# Innexin (inx-13), Caenorhabditis elegans [O44887]

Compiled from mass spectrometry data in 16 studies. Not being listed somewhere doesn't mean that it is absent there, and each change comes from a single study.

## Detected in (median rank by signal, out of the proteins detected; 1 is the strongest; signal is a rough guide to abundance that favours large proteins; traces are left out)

whole body; rank 1500 of 5100 (4 studies, 1300 to 2300)
whole animal; rank 1900 of 5500 (2 studies, 1700 to 2200)
larva; rank 1500 of 3300 (1 study)
whole organism; rank 2600 of 5100 (3 studies, 2200 to 2800)
young adult; rank 3000 of 5200 (2 studies, 2700 to 3400)

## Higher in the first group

single whole aged Caenorhabditis elegans worms; mobility class C vs mobility class A: 1.8x (n=10)
single whole aged Caenorhabditis elegans worms; mobility class C vs mobility class B: 1.8x (n=10)
whole daf-2(e1370) mutant Caenorhabditis elegans larvae; L3 larvae (exiting dauer) vs dauer larvae: 5.1x (n=3)
whole adult C. elegans worms; day 15 vs day 1 of adulthood, wild type: 1.5x (n=4)
whole 4-day-old adult Caenorhabditis elegans EG1285 unc-47p::GFP GABAergic reporter worms; 200 µg/mL silica nanoparticles vs water mock control: 2.1x (n=6)

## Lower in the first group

whole adult C. elegans worms; day 5 vs day 1 of adulthood, wild type: 1.6x (n=4)

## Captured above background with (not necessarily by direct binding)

streptavidin pull-downs from whole-worm lysates of Caenorhabditis elegans; SUTU-7::TurboID pull-down vs rab-3 promoter TurboID control pull-down: quantified only in SUTU-7 TurboID (n=3)
streptavidin pull-downs of biotinylated proteins from whole L4/young adult Caenorhabditis elegans MP3 strain; SUTU-7::TurboID pull-down vs SEC-61.B TurboID control: 4.4x (n=3)
streptavidin pull-downs of biotinylated proteins from whole L4/young adult Caenorhabditis elegans MP3 strain; SUTU-7::TurboID pull-down in maco-1 mutant vs SEC-61.B TurboID control: 5.4x (n=3)